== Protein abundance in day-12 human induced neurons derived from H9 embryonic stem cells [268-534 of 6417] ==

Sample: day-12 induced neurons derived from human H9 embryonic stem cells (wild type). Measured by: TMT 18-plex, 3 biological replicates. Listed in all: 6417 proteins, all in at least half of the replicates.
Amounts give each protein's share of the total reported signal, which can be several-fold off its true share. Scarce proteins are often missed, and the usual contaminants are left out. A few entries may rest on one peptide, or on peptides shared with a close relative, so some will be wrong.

symbol	abundance (%)
COPB2	0.062
ATP6V1A	0.062
SMCHD1	0.062
PREP	0.062
HSP90AB1	0.062
SMARCC1	0.061
API5	0.061
EDIL3	0.061
PSMD3	0.061
RPS7	0.061
CHD4	0.061
NT5DC2	0.061
RUVBL2	0.061
UBE2L3	0.061
POLR2A	0.06
SYNE2	0.06
MYBBP1A	0.06
PNN	0.06
SDHA	0.06
EIF4A3	0.06
VBP1	0.059
ARFGEF1	0.059
OSBPL8	0.059
ILF2	0.059
EPRS1	0.059
ERC1	0.059
GDI2	0.059
NOVA1	0.059
CHD3	0.058
SAE1	0.058
PPP1R17	0.058
PHGDH	0.058
CD276	0.058
ALDH4A1	0.058
MCM6	0.058
KHSRP	0.058
COX4I1	0.058
AKR1A1	0.058
UBE2I	0.058
LAMA1	0.058
MCM2	0.058
MECP2	0.057
TCERG1	0.057
LAMC1	0.057
DCXR	0.057
KPNA4	0.057
H2AC7	0.057
CREBBP	0.057
RANGAP1	0.057
ATP1A3	0.057
UBE3A	0.057
CLTC	0.057
STOML2	0.056
CTPS2	0.056
EIF5	0.056
PDCD11	0.056
ANXA6	0.056
TPM4	0.056
CKAP4	0.056
U2SURP	0.056
CDH2	0.056
H1-3	0.056
HNRNPDL	0.056
TARS1	0.055
PYGB	0.055
ZMYM4	0.055
CANX	0.055
EPB41	0.055
CAD	0.055
SNCG	0.055
PUF60	0.055
YWHAG	0.055
USP7	0.055
KDM1A	0.054
CLPTM1	0.054
MYO18A	0.054
PFDN1	0.054
PPIB	0.054
PBRM1	0.054
PDS5B	0.054
CLINT1	0.054
VIRMA	0.054
ATP5PB	0.054
AIMP1	0.053
FAH	0.053
ARF1	0.053
MYO6	0.053
RPL27	0.053
RPL6	0.053
UBA6	0.053
RPLP0	0.053
CCAR2	0.053
ALDOA	0.053
SF3B3	0.053
GTPBP1	0.053
CECR2	0.053
HSPA1A	0.053
MACROH2A2	0.053
ADAR	0.053
PRP4K	0.053
RCN1	0.053
RPL12	0.053
SUGP2	0.053
USP5	0.052
ALDH2	0.052
HSP90B1	0.052
THRAP3	0.052
COLGALT1	0.052
CCT6A	0.052
SFPQ	0.052
COPG2	0.052
VCL	0.051
SNRNP200	0.051
EIF2AK2	0.051
WARS1	0.051
IARS1	0.051
XPO5	0.051
KIF1A	0.051
CUL1	0.051
TRIM28	0.051
HSPA4	0.051
VSNL1	0.05
DARS1	0.05
EEA1	0.05
LARP1	0.05
ELOC	0.05
PGRMC1	0.05
HSPA5	0.05
CIRBP	0.05
GPI	0.05
MAP2	0.05
MYO1B	0.05
NUP93	0.05
PPME1	0.05
H2BC20P	0.05
PCYOX1L	0.05
NUDT9	0.05
HNRNPM	0.049
PRDX6	0.049
NT5C3A	0.049
CAT	0.049
UQCRC2	0.049
EIF2S3	0.049
MARCKSL1	0.049
PGAM1	0.049
SH3BGRL	0.049
SNRPC	0.049
OGA	0.049
EIF3F	0.049
RDX	0.049
RPL10A	0.049
MAGOHB	0.049
SLC25A24	0.049
CUL4B	0.049
PTPN1	0.048
PFDN5	0.048
VARS1	0.048
NXF1	0.048
PSMD2	0.048
ATP1A4	0.048
PHIP	0.048
SNW1	0.048
RAD50	0.048
PHB1	0.048
CSNK1A1	0.048
NCAM1	0.048
TBC1D15	0.048
ALDH6A1	0.048
UPF1	0.048
AKR1B1	0.048
SNRPD1	0.048
LARS1	0.047
SRSF11	0.047
ST13	0.047
UBA2	0.047
SLK	0.047
MATR3	0.047
PHF5A	0.047
GTF2F2	0.047
ANK2	0.047
TRHDE	0.047
UCHL1	0.047
TMED10	0.047
STMN1	0.047
SUN2	0.047
ELAVL3	0.046
ATP5F1C	0.046
RAB7A	0.046
THYN1	0.046
GDI1	0.046
RPN2	0.046
CNDP2	0.046
NAA15	0.046
HNRNPK	0.046
HADH	0.046
XPOT	0.046
SLC3A2	0.046
TUFM	0.046
RAP1B	0.046
JPT1	0.046
HNRNPA2B1	0.046
OXCT1	0.046
DDX39B	0.046
PDPK1	0.046
SRI	0.046
RPL15	0.045
CDC5L	0.045
SLC25A13	0.045
GNL3	0.045
SH3PXD2B	0.045
SMC4	0.045
RPL34	0.045
EFTUD2	0.045
AFDN	0.045
HTATSF1	0.045
POLR2H	0.045
ERP44	0.045
STUB1	0.045
EEF2	0.045
QARS1	0.045
RTN4	0.045
HADHA	0.045
ELAVL1	0.045
MICAL1	0.045
TIPRL	0.045
NUDC	0.044
CASK	0.044
IGF2BP3	0.044
LGALS1	0.044
NAV1	0.044
PSMA2	0.044
CADPS	0.044
USP48	0.044
DLD	0.044
FUS	0.044
PCMT1	0.044
AP3B1	0.044
RBP1	0.044
ECH1	0.044
FBL	0.044
TMTC4	0.044
MSH6	0.044
SMC3	0.044
RCC2	0.044
SEPTIN2	0.044
RPN1	0.044
NEFL	0.044
GOT2	0.044
GPC2	0.043
DDX46	0.043
SPTAN1	0.043
PPIE	0.043
ETFA	0.043
FADS2	0.043
MTHFD1L	0.043
GART	0.043
LAP3	0.043
HSPA4L	0.043
LTA4H	0.043
ALDH18A1	0.043
NIPBL	0.043
LMNB2	0.043
UBE2K	0.042
EIF4G2	0.042
KIF5B	0.042
FKBP4	0.042
EXOSC10	0.042